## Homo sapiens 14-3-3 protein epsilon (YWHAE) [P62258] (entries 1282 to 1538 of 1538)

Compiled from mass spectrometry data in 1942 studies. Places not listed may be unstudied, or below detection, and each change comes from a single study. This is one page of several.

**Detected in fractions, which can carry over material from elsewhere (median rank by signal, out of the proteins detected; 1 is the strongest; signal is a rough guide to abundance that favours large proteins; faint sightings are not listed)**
- liver, low-speed pellet | no. 330 of 3600 (1 study)
- HCT116 cells, membranes | no. 310 of 3100 (2 studies, 75 to 540)
- HEK293 cells, extracellular vesicles | no. 150 of 770 (1 study)
- cerebellum, extracellular matrix | no. 110 of 390 (1 study)
- B cells, cell surface (Homo sapiens with Human gammaherpesvirus 4) | no. 110 of 410 (1 study)
- A549 cells, nucleus | no. 230 of 1500 (1 study)
- CD4+ T cells, extracellular vesicles | no. 180 of 1000 (1 study)
- salivary pellicle, pellicle | no. 120 of 450 (1 study)
- K562 cells, extracellular vesicles | no. 240 of 1700 (2 studies, 170 to 320)
- HEK293F cells, sucrose cushion pellet | no. 260 of 2000 (1 study)
- MT-2 cells, culture medium (Homo sapiens with human T-lymphotropic virus 1) | no. 170 of 830 (1 study)
- osteochondral explant culture medium, culture medium | no. 130 of 450 (1 study)
- liver, S9 fraction | no. 180 of 850 (1 study)
- MIHA cells, extracellular vesicles | no. 260 of 1800 (1 study)
- HEK293 cells, chromatin | no. 410 of 4500 (1 study)
- HCT116 cells, nucleus | no. 370 of 3500 (3 studies, 160 to 370)
- liver, microsomes | no. 380 of 3800 (1 study)
- K562 cells, mitochondria insoluble fraction | no. 320 of 2700 (1 study)
- fibroblasts, organelles | no. 510 of 6700 (1 study)
- trophectoderm stem cells, cell surface | no. 200 of 1000 (1 study)
- endometrial stromal cells, culture medium | no. 160 of 620 (1 study)
- vascular smooth muscle cells, extracellular matrix | no. 140 of 480 (1 study)
- HEK293T cells, mitochondria | no. 340 of 2800 (3 studies, 76 to 470)
- engineered vascular tissue, ECM-enriched extract (guanidine) | no. 590 of 7800 (1 study)
- saliva, extracellular vesicles | no. 230 of 1100 (1 study)
- aorta, anion exchange late peak | no. 230 of 1200 (1 study)
- HEK293 cells, polysome fractions 9-10 | no. 360 of 2900 (1 study)
- IMR-90 cells, insoluble fraction | no. 580 of 7300 (1 study)
- HFFF-TERT fibroblasts, cell surface | no. 300 of 1900 (2 studies, 280 to 320)
- BJAB cells, cell surface | no. 220 of 940 (1 study)
- blood plasma, extracellular vesicles | no. 220 of 930 (9 studies, middle half 140 to 220)
- DiFi cells, extracellular nanoparticles | no. 260 of 1300 (1 study)
- pancreatic cancer cell lines, nucleus | no. 380 of 2800 (1 study)
- circulating angiogenic cells, culture medium | no. 240 of 1100 (1 study)
- MRC-5 cells, membranes | no. 310 of 1800 (2 studies, 140 to 480)
- kidney tubulointerstitium, extracellular matrix-enriched fraction | no. 300 of 1500 (1 study)
- liver, RIPA-insoluble fraction | no. 300 of 1600 (1 study)
- virions (Zaire ebolavirus with Homo sapiens) | no. 450 of 3300 (1 study)
- ARPE-19 cells, late endosomes | no. 380 of 2400 (1 study)
- AMO-1 cells, cell surface | no. 400 of 2600 (3 studies, 170 to 420)
- metastatic melanoma tissue, extracellular vesicles | no. 610 of 6000 (1 study)
- leukocyte- and platelet-rich fibrin, culture medium | no. 240 of 900 (1 study)
- H1299 cells, nuclear inclusions | no. 460 of 3300 (1 study)
- L363 cells, cell surface | no. 440 of 3000 (1 study)
- HF-TERT fibroblasts, cell surface (Homo sapiens with human cytomegalovirus) | no. 340 of 1700 (1 study)
- regulatory T cells, extracellular vesicles | no. 240 of 840 (1 study)
- HaCaT cells, cell surface | no. 270 of 1100 (1 study)
- fibroblasts, nucleus (Homo sapiens with Murine respirovirus) | no. 670 of 6600 (1 study)
- HCT116 cells, mitochondria | no. 460 of 2700 (1 study)
- Huh7 cells, polysomes | no. 290 of 1100 (1 study)
- fibroblasts, nucleus | no. 720 of 6600 (1 study)
- AGS cells, extracellular vesicles (Homo sapiens with Helicobacter pylori) | no. 350 of 1600 (1 study)
- HepG2 cells, mitochondria | no. 370 of 1700 (1 study)
- HAP1 cells, nucleus | no. 450 of 2400 (1 study)
- glomerulus, extracellular matrix-enriched fraction | no. 300 of 1100 (1 study)
- lung, extracellular vesicles | no. 400 of 1800 (1 study)
- aorta, whole extract | no. 330 of 1200 (1 study)
- KBM-7 cells, chromatin | no. 540 of 3200 (1 study)
- endothelial cells, extracellular vesicles | no. 330 of 1100 (1 study)
- U2OS cells, nucleus | no. 480 of 2300 (2 studies, 280 to 680)
- skin, amyloid fibril extract | no. 450 of 1900 (1 study)
- HT-1197 cells, amyloid fraction | no. 410 of 1500 (1 study)
- PC-3 cells, membranes | no. 750 of 4600 (1 study)
- myeloma plasma cells, cell surface | no. 500 of 2000 (1 study)
- foreskin fibroblasts, nucleus | no. 750 of 4500 (1 study)
- HL-60 cells, nucleus | no. 500 of 1900 (1 study)
- lung adenocarcinoma cell lines, membranes | no. 540 of 2200 (1 study)
- REH cells, cell surface | no. 600 of 2300 (1 study)
- K562 cells, mitochondria soluble fraction | no. 580 of 2200 (1 study)
- ARH-77 cells, cell surface | no. 630 of 2500 (1 study)
- SUP-B15 cells, cell surface | no. 620 of 2300 (1 study)
- RPMI 8226 cells, cell surface | no. 650 of 2600 (2 studies, 440 to 850)
- kidney tubulointerstitium, cellular fraction | no. 580 of 2000 (1 study)
- Caco-2 cells, membranes | no. 670 of 2600 (1 study)
- RPE1 cells, DNA-protein cross-links | no. 620 of 2200 (1 study)
- HEK293 cells, polysome fractions 11-20 | no. 640 of 2300 (1 study)
- trophectoderm stem cells, nanovesicles | no. 620 of 2100 (1 study)
- SEM cells, cell surface | no. 710 of 2400 (1 study)
- K562 cells, mitochondria | no. 910 of 3100 (1 study)
- angular gyrus, sarkosyl-insoluble fraction | no. 1600 of 7500 (1 study)
- Huh7 cells, nucleus | no. 1300 of 4200 (1 study)

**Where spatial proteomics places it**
- cytoplasm | MRC-5 cells, fibroblasts, liver
- cytosol | U2OS cells, HFFF2 cells, SGBS adipocytes, SGBS preadipocytes, THP-1 cells, HaCaT cells, CFBE41o- cells, A549 cells

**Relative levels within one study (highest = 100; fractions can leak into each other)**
- BT-20 cells 100, SUM149PT cells 78, HCC1143 cells 75, MCF7 cells 73, down to HCC38 cells 55
- HCC1937 cells 100, BT-549 cells 87, SUM185PE cells 80, MDA-MB-231 cells 74, down to HCC1599 cells 54
- REH cells cell surface 100, SUP-B15 cells cell surface 79, SEM cells cell surface 71, BV-173 cells cell surface 66, down to EBV B lymphoblastoid cells cell surface 31
- epidermis 100, stratum corneum 53, subcutis 25, dermis 8
- SET-2 cells 100, RS4;11 cells 91, SD-1 cells 84, EOL-1 cells 81, down to HL-60 cells 28
- COR-L24 cells 100, TT cells 78, KYSE-270 cells 34, SU.86.86 cells 29
- MIA PaCa-2 cells 100, AsPC-1 cells 65, Hs 766T cells 51, PL45 cells 33
- Caco-2 cells membranes 100, PNT2 cells membranes 32, SK-BR-3 cells membranes 13
- fractions of trophectoderm stem cells: extracellular vesicles 100, whole 49, nanovesicles 6
- adipocytes 100, white adipose tissue 62, stromal vascular fraction 41
- SNU-387 cells 100, PH5CH hepatocytes 94, Huh7 cells 79, Hep3B cells 79, down to PLC/PRF/5 cells 18
- NCI-H1975 cells 100, MCF7 cells 86, BLM cells 80, NCI-H2030 cells 71, down to A431 cells 46
- PANC-1 cells 100, MIA PaCa-2 cells 78, HPAC cells 67, Panc 10.05 cells 66, down to SW1990 cells 44
- PH5CM-LTb1 cells 100, PH5CH-LTm cells 90, SNU-387 cells 89, PH5CH cells 84, down to PLC/PRF/5 cells 17
- KURAMOCHI cells 100, IGROV1 cells 42, OVSAHO cells 34, A2780 cells 32, down to JHOC-5 cells 28
- red blood cells 100, reticulocytes 80, bone marrow reticulocytes 41
- fractions of neural stem cells: cytosol 100, whole 91, nucleus 42
- fractions of DiFi cells: extracellular vesicles 100, heavy extracellular vesicles 18
- fractions of HEK293T cells: whole 100, microsomes 67, REEP5-positive ER membrane vesicles 40
- fractions of HEK293T cells: whole 100, microsomes 63, SEC61b-positive ER membrane vesicles 23
- fractions of aorta: anion exchange early peak 100, anion exchange late peak 30, whole extract 15
- fractions of aorta: anion exchange late peak 100, whole extract 48, heparin cation exchange peak 22
- fractions of MDA-MB-231 cells: large extracellular vesicles 100, motile vesicles 65, blebbisomes 53, small extracellular vesicles 23

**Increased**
- human 22Rv1 prostate cancer cells; PeS-9 (4 µM, 48 h) vs DMSO vehicle: 2.1× (n=3)
- primary B cells isolated from human peripheral blood and cultured; EBV infection (7 days) vs uninfected: 1.4× (n=3)
- primary B cells isolated from human peripheral blood and cultured; EBV infection (14 days) vs uninfected: 1.5× (n=3)
- primary B cells isolated from human peripheral blood and cultured; EBV infection (28 days) vs uninfected: 1.5× (n=3)
- chromatin fraction of human BLaER1 cells; 24 h after induction vs uninduced, both DMSO vehicle: 1.7× (n=3)
- blood plasma fractions of elderly patients after depletion of abundant proteins; activated platelet-rich plasma vs platelet-poor plasma: 8× (n=32)
- high-abundance-protein-depleted serum from adult humans; COVID-19 patients vs healthy controls: 1.5× (n=7)
- serum of patients undergoing elective major surgery; end of surgery vs before surgery: 4.6× (n=20)
- human Calu-3 cells; SARS-CoV-2 infection (24 h) vs mock: 1.8× (n=3)
- human carotid artery tissue; complicated lesion vs atheromatous plaque: quantified only in Complicated lesion (n=5)
- human cerebral organoids derived from stem cells; day 25 vs day 0 of differentiation: 1.4× (n=4)
- human cerebral organoids derived from stem cells; day 43 vs day 0 of differentiation: 2.1× (n=4)
- human cerebral organoids derived from stem cells; day 70 vs day 0 of differentiation: 2.9× (n=4)
- human cerebral organoids derived from stem cells; day 120 vs day 0 of differentiation: 2.8× (n=4)
- cerebrospinal fluid from human donors; 0.1% blood spike-in vs no blood: 11× (n=4)
- cerebrospinal fluid from human donors; 1% blood spike-in vs no blood: 23× (n=4)
- cerebrospinal fluid from human patients; subarachnoid hemorrhage vs control: 2.2× (n=4)
- human cerebrospinal fluid; Alzheimer's disease vs control: 1.7× (n=15)
- 10-week cortical organoids differentiated from human induced pluripotent stem cells vs human induced pluripotent stem cells (UCLiOO017-A-1 line); cortical organoids (IDMA medium) vs undifferentiated iPSCs: 4.7× (n=3)
- 10-week cortical organoids differentiated from human induced pluripotent stem cells vs human induced pluripotent stem cells (UCLiOO017-A-1 line); cortical organoids (BrainPhys medium) vs undifferentiated iPSCs: 3.3× (n=3)
- cultured human cells; FBL knockdown vs scrambled control, 96 h: 1.5× (n=3)
- secreted proteins in serum-free culture supernatant of primary human dermal fibroblasts; P2 + P5 peptides vs untreated: quantified only in P2+P5 peptides (n=3)
- human HEK293T cells; MG132 vs DMSO in cysteine-free medium: 1.6× (n=4)
- lysosomes purified from human HEK293T cells; LYSET knockout vs wild type: 2.3× (n=3)
- immature hepatocytes (day 16 of differentiation) derived from human embryonic stem cells; HNF4A DNA-binding domain deletion vs wild type, at day 16: 1.9× (n=4)
- human HFE145 gastric epithelial cells; IQGAP1 knockout vs parental: 1.7× (n=4)
- human imBMEP-A immortalized bone marrow erythroid progenitor cells; day 7 vs day 0 of differentiation: 1.8× (n=8)
- H9 human embryonic stem cells differentiating into induced neurons by NGN2 induction; day 1 vs day 0 of neuronal differentiation: 1.5× (n=2)
- H9 human embryonic stem cells differentiating into induced neurons by NGN2 induction; day 2 vs day 0 of neuronal differentiation: 1.5× (n=2)
- H9 human embryonic stem cells differentiating into induced neurons by NGN2 induction; day 4 vs day 0 of neuronal differentiation: 1.7× (n=2)
- H9 human embryonic stem cells differentiating into induced neurons by NGN2 induction; day 6 vs day 0 of neuronal differentiation: 2.1× (n=2); this study has 3 more such comparisons
- human iPSC-derived NGN2-induced glial-free excitatory neurons (igNeurons) differentiated from iPSCs; 9 days of differentiation vs undifferentiated iPSCs: 1.8× (n=3)
- human iPSC-derived NGN2-induced glial-free excitatory neurons (igNeurons) differentiated from iPSCs; day 40 neurons vs undifferentiated iPSCs: 1.7× (n=3)
- human iPSC-derived cells carrying doxycycline-inducible NGN2, cultured feeder-free; day 7 of neuronal induction vs undifferentiated iPSCs: 1.5× (n=3)
- human KOLF2.1J iPSCs differentiated into neurons in culture; day 10 of neuronal differentiation vs undifferentiated iPSCs: 1.5× (n=5)
- human KOLF2.1J iPSCs differentiated into neurons in culture; day 14 of neuronal differentiation vs undifferentiated iPSCs: 1.7× (n=5)
- human KOLF2.1J iPSCs differentiated into neurons in culture; day 21 of neuronal differentiation vs undifferentiated iPSCs: 1.6× (n=5)
- human K029A melanoma cells; chronic BRAF-inhibitor resistant vs parental, both DMSO-treated: 1.6× (n=3)
- human LUHMES cells differentiated towards neurons in culture; day 15 of differentiation vs day 0, wild type: 1.6× (n=3)
- surgically resected lung tissue from lung adenocarcinoma patients; lung adenocarcinoma vs matched adjacent normal lung: 2.3× (n=22)
- membrane proteins from human lung adenocarcinoma cell lines; CL1-5 cell line vs CL1-0 cell line: 1.7× (n=3)
- human MCF7 breast cancer cells; STARD7 shRNA knockdown vs control shRNA: 1.5× (n=3)
- WHO grade I meningioma tumour tissue from patients; formalin-fixed paraffin-embedded vs fresh frozen preservation: 2.2× (n=8)
- primary human monocyte-derived macrophages differentiated in vitro from blood CD14+ monocytes; M2c (M-CSF, then IL-10) vs M1 (GM-CSF, then LPS and IFN-γ): 2.8× (n=4)
- iPSC-derived neural stem cells from human donors; 3D neurosphere culture vs 2D monolayer culture: 1.3× (n=5)
- 3D neural stem cell spheroids derived from human SBAD2 iPSCs by neural induction vs human SBAD2 induced pluripotent stem cells; day 21 neural stem cells vs day 0 iPSCs: 1.5× (n=5)
- human PC-3 prostate cancer cells; long-term zinc treatment vs untreated: 1.6× (n=3)
- human ReNcell neural stem cells differentiated into neurons; day 8 vs day 0 of neuronal induction, 2D culture: 1.7× (n=2)
- human ReNcell neural stem cells differentiated into neurons; day 18 vs day 0 of neuronal induction, 2D culture: 1.8× (n=2)
- proteinase K-resistant amyloid-enriched pellet from human RT4 bladder cancer cells; formic acid vs water resuspension of the pellet: 7.5× (n=3)
- sputum of adults and adolescents; primary ciliary dyskinesia vs cystic fibrosis before therapy: 1.6× (n=29)
- human SUM159 breast cancer cells; MZ1-resistant vs parental: 1.7× (n=4)
- chromatin fraction of human U2OS cells; H2O2 (60 min) vs untreated: 1.6× (n=4)

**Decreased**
- conditioned serum-free medium of human adipose-derived mesenchymal stem cells; electrical stimulation vs unstimulated: 1.6× (n=3)
- serum from human adults depleted of abundant proteins; 4 months after COVID-19 vs acute phase: 2× (n=16)
- human bone marrow-derived mesenchymal stromal cells expanded in culture; adipogenic differentiation (14 days) vs undifferentiated: 2.2× (n=5)
- human bone marrow reticulocytes vs human circulating reticulocytes isolated from peripheral blood; bone marrow (immature) reticulocytes vs circulating reticulocytes: 2× (n=4)
- surgically resected breast tissue from patients with triple-negative breast cancer; triple-negative breast tumor vs matched adjacent non-tumor tissue: 1.6× (n=9)
- conditioned basal media from primary human coronary artery smooth muscle cells; wild-type anastellin (30 µM, 24 h) vs untreated: 4.2× (n=3)
- extracellular matrix purified from cultured human dermal fibroblasts with inducible shRNA, treated with sorbitol; doxycycline-induced anti-PRSS35 shRNA vs anti-PRSS35 shRNA without doxycycline (DMSO): 1.7× (n=3)
- primary normal human epidermal keratinocytes (NHEK) expanded in culture; UVA irradiation (7 days) vs unirradiated: 1.7× (n=3)
- human Huh7 hepatoma cells; MERS-CoV infection (24 h) vs mock: 1.4× (n=3)
- polysomes isolated from human Huh7 cells; poliovirus (3 h) vs mock: 2.7× (n=3)
- polysomes isolated from human Huh7 cells; poliovirus (4 h) vs mock: 4.1× (n=3)
- small extracellular vesicles from the supernatant of human iPSC-derived astrocytes; JC polyomavirus infection (day 14) vs mock infection: 1.7× (n=4)
- small extracellular vesicles from the supernatant of human iPSC-derived astrocytes; JC polyomavirus infection (day 21) vs mock infection: 1.6× (n=4)
- human iPSC-derived cardiomyocytes; day 60 vs day 5 of maturation, cTnC D65A mutant: 2.7× (n=3)
- human induced pluripotent stem cells differentiated into keratinocytes in culture; passage 0 vs day 17 of differentiation: 1.6× (n=5)
- human iPSC-derived (KOLF2.1J) neurons differentiated for 21 days; HSV-1 (MOI 1, 5 days) vs mock infection: 1.6× (n=3)
- human Ff-I01 iPSCs differentiated into hepatocyte-like cells in 2D culture; day 7 of differentiation vs day 0 iPSCs: 2.2× (n=3)
- human Ff-I01 iPSCs differentiated into hepatocyte-like cells in 2D culture; day 9 of differentiation vs day 0 iPSCs: 1.7× (n=3)
- human Ff-I01 iPSCs differentiated into hepatocyte-like cells in 2D culture; day 11 of differentiation vs day 0 iPSCs: 2.1× (n=3)
- human Ff-I01 iPSCs differentiated into hepatocyte-like cells in 2D culture; day 13 of differentiation vs day 0 iPSCs: 2.5× (n=3); this study has 2 more such comparisons
- immortalized human KM155C25 skeletal muscle satellite cells; differentiation day 3 (72 h) vs proliferating myoblasts (day -1): 1.8× (n=3)
- immortalized human KM155C25 skeletal muscle satellite cells; differentiation day 4 (96 h) vs proliferating myoblasts (day -1): 2× (n=3)
- liver tissue of hepatocellular carcinoma patients; hepatocellular carcinoma tumor vs matched adjacent non-tumor tissue: 1.5× (n=8)
- monocyte-derived myeloid cells from healthy human blood donors vs monocytes from healthy human blood donors; M1 macrophages vs monocytes: 1.9× (n=3)
- monocyte-derived myeloid cells from healthy human blood donors vs monocytes from healthy human blood donors; M2 macrophages vs monocytes: 1.7× (n=3)
- mitochondria isolated from COX4I1-knockout human MOLM-13 leukemia cells; wild-type COX4I1 cDNA vs empty vector: 1.3× (n=3)
- human PaTu-8902 pancreatic cancer cells; 500 nM brequinar (7 days) vs DMSO: 1.3× (n=3)
- human PC3 prostate cancer cells vs human RWPE-1 benign prostate epithelial cells; PC3 prostate cancer cells vs benign RWPE-1 cells, both in MEM: 1.8× (n=3)
- single human PC3 prostate cancer cells; cisplatin-induced drug-resistant cells vs parental: 1.7× (n=72)
- hemoglobin-depleted erythrocyte ghosts from human donor blood; blood frozen at -80 °C for 21 days vs fresh, ghosts: 24× (n=3)
- erythrocyte membrane vesicles extruded from ghosts of human donor erythrocytes; blood frozen at -80 °C for 21 days vs fresh, extruded vesicles: 17× (n=3)
- erythrocyte membrane vesicles from human donor erythrocytes, purified by ultracentrifugation on a citrate cushion; blood frozen at -80 °C for 21 days vs fresh, ultracentrifuged vesicles: 7.4× (n=3)
- formalin-fixed paraffin-embedded soft tissue sarcoma tumours from patients; leiomyosarcoma vs undifferentiated pleomorphic sarcoma: 2× (n=10)
- human SW620 colorectal cancer cells; oxaliplatin vs untreated, both with scramble siRNA: 1.8× (n=3)
- human SW620 colorectal cancer cells; oxaliplatin vs untreated, both with OGT knockdown: 1.7× (n=3)
- tear fluid collected on Schirmer strips from human adults; Sjögren's syndrome dry eye vs healthy subjects: 3.6× (n=6)
- formalin-fixed paraffin-embedded testis biopsies from men with azoospermia; Sertoli cell only syndrome vs obstructive azoospermia with normal spermatogenesis: 2× (n=9)
- human wild-type THP-1 cells; PMA (24 h) vs untreated: 1.5× (n=4)
- extracellular vesicles from human U266 multiple myeloma cells vs extracellular vesicles from human MM.1s multiple myeloma cells; U266 EVs vs MM.1s EVs: 1.9× (n=3)
- urothelial bladder cancer tissue from patients; stage T2-T3 grade 3 vs stage Ta grade 1 tumours: 1.6× (n=6)
- urine of adult people; CKD stage 5 vs healthy controls: 5.1× (n=6)

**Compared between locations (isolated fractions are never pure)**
- Homo sapiens extracellular vesicles; adipocyte-fraction EVs vs stromal vascular fraction EVs: 2.7× lower (n=11)
- Homo sapiens; primary adipocytes vs stromal vascular fraction: 2.3× higher (n=7)
- guanidine-HCl extracts of thoracic aortic aneurysm tissue from patients; anion exchange late peak vs protein extract: 1.8× higher (n=3)
- guanidine-HCl extracts of thoracic aortic aneurysm tissue from patients; anion exchange early peak vs protein extract: 6.5× higher (n=3)
- guanidine-HCl extracts of thoracic aortic aneurysm tissue from patients; anion exchange late peak vs early peak: 3.2× lower (n=3)
- Homo sapiens ascites; EV-rich SEC fraction vs bulk protein SEC fraction: 9.2× higher (n=12)
- Homo sapiens cardiac progenitor cells extracellular vesicles; P1 subpopulation vs unfractionated bulk sEVs: 2.6× higher (n=4)
- Homo sapiens cardiac progenitor cells extracellular vesicles; P2 subpopulation vs unfractionated bulk sEVs: 2.7× lower (n=4)
- small extracellular vesicles from human cardiac progenitor cell cultures, SEC-separated; P1 vs P2 subpopulation: 7.5× higher (n=4)
- small extracellular vesicles from human cardiac progenitor cell cultures, SEC-separated; P3 vs P2 subpopulation: 2.5× higher (n=4)
- Homo sapiens CD4+ T cells; nucleus vs cytosol, resting cells: 3.5× lower (n=3)
- Homo sapiens CD4+ T cells; membrane/organelle fraction vs cytosol, resting cells: 2.8× lower (n=3)
- Homo sapiens; CD8+ T cells vs B cells: 1.5× lower (n=4)
- Homo sapiens cultured cells; nucleus vs cytoplasm in mock-infected cells: 1.6× lower (n=4)
- conditioned medium of human DiFi colorectal cancer cells; supermeres vs extracellular vesicle pellet, 2D culture: 4.6× higher (n=3)
- conditioned medium of human DiFi colorectal cancer cells; supermeres vs extracellular vesicle pellet, 3D culture: 2× higher (n=3)
- conditioned medium of human DiFi colorectal cancer cells grown in a 3D hollow-fiber bioreactor; heavy EVs vs small EVs: 2.6× lower (n=4)
- conditioned medium of human DiFi colorectal cancer cells grown in a 3D hollow-fiber bioreactor; non-vesicular fraction vs small EVs: quantified only in Small EVs (n=4)
- Homo sapiens; fibroblasts vs embryonic stem cells: 1.6× lower (n=3)
- Homo sapiens foreskin fibroblasts; nuclear vs cytoplasmic fraction, mock-infected: 4.2× lower (n=3)
- Homo sapiens HEK293F cells; nuclear fraction vs cytoplasmic fraction: 2.4× lower (n=4)
- human HEK293T cells expressing cleavable epitope-tagged REEP5; microsomes vs cell lysate: 1.6× lower (n=3)
- human HEK293T cells expressing cleavable epitope-tagged SEC61b; microsomes vs cell lysate: 1.7× lower (n=3)
- Homo sapiens; HepG2 cells vs PH5CH hepatocytes: 2× lower (n=3)
- Homo sapiens; HLE cells vs PH5CH hepatocytes: 1.7× lower (n=3)
- Homo sapiens; Huh-7 Lunet hepatoma cells vs HEK293 cells: 2× lower (n=4)
- Homo sapiens iPSC-derived cortical neurons; neurites vs somata, wild-type ZNF804A: 1.8× higher (n=5)
- Homo sapiens; KURAMOCHI vs OVSAHO cells: 2.3× higher (n=6)
- Homo sapiens; KURAMOCHI vs NIHOVCAR3 cells: 3.2× higher (n=6)
- Homo sapiens; KURAMOCHI vs CAOV3 cells: 2.9× higher (n=6)
- Homo sapiens; MCF-7 vs HEK293 cells: 1.8× lower (n=3)
- extracellular vesicles from human MDA-MB-231 breast cancer cells; MoVes vs small EVs: 2.9× higher (n=3)
- Homo sapiens; monocytes vs CD8+ T cells: 3.3× higher (n=4)
- serum-free conditioned medium of human MRC5 lung fibroblasts; extracellular vesicle fraction vs soluble factor fraction: 6.5× lower (n=5)
- human neural stem cells; nucleus vs whole cell input: 2.1× lower (n=4)
- human neural stem cells; nucleus vs cytosol: 2.4× lower (n=4)
- Homo sapiens prefrontal cortex; large EVs vs small EVs, both from non-demented controls: 2× higher (n=3, technical repeats)
- Homo sapiens; red blood cells vs dermal interstitial fluid: 3× higher (n=5)
- Homo sapiens; skull vs pelvis: 1.8× higher (n=15)
- human SW480 colorectal cancer cells; small extracellular vesicles vs cell lysate: 3.1× higher (n=3)
- human SW480 colorectal cancer cells; large extracellular vesicles vs cell lysate: 3.2× higher (n=3)
- human SW620 colorectal cancer cells; small extracellular vesicles vs cell lysate: 2.1× higher (n=3)
- human SW620 colorectal cancer cells; large extracellular vesicles vs cell lysate: 2.2× higher (n=3)
- Homo sapiens trophectoderm stem cells; extruded nanovesicles vs whole cell lysate: 9.4× lower (n=5)
- Homo sapiens trophectoderm stem cells; extracellular vesicles vs whole cell lysate: 2.1× higher (n=6)
- Homo sapiens white matter; purified myelin vs white matter homogenate: 3.2× lower (n=2)

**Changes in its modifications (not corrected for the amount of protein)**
- K73 ubiquitylation (GlyGly on lysine) (P62258): left atrial appendage tissue of patients undergoing cardiac valve surgery; atrial fibrillation vs sinus rhythm: 1.5× higher (n=3)
- K78 acetylation (P62258): human HAP1 cells; HDAC3 knockout with catalytically inactive HDAC3 vs wild type: 1.5× lower (n=3)
- S210 phosphorylation (P62258): human HCT116 cells; Salmonella infection (2 h) vs uninfected: 1.5× higher (n=3)
- S210 phosphorylation (P62258): human MIA PaCa-2 pancreatic cancer cells; MRTX1257 (24 h) vs DMSO: 2.6× higher (n=4)
- S210 phosphorylation (P62258): human OVCAR5 ovarian cancer cells; cisplatin for 24 h vs untreated, V5-CT45 cells: 3× lower (n=4)
- S210 phosphorylation (P62258): human skin-derived mast cells cultured from skin; SCF (8 min) vs untreated: 1.8× higher (n=3)
- S210 phosphorylation (P62258): human skin-derived mast cells cultured from foreskin tissue; SCF (8 min) vs untreated: 1.8× higher (n=3)
- S210 phosphorylation (P62258): human SW837 colorectal cancer cells; MRTX1257 (72 h) vs DMSO: 1.4× lower (n=4)
- S213 phosphorylation (P62258): human HCT116 cells; Salmonella infection (30 min) vs uninfected: 6.7× higher (n=3)
- S213 phosphorylation (P62258): human HCT116 cells; Salmonella infection (2 h) vs uninfected: 7.7× higher (n=3)
- Y9 tyrosine phosphorylation (P62258): human DOHH2 B-cell lymphoma cells; CSK inhibitor (15 min) vs DMSO: 2.1× lower (n=3)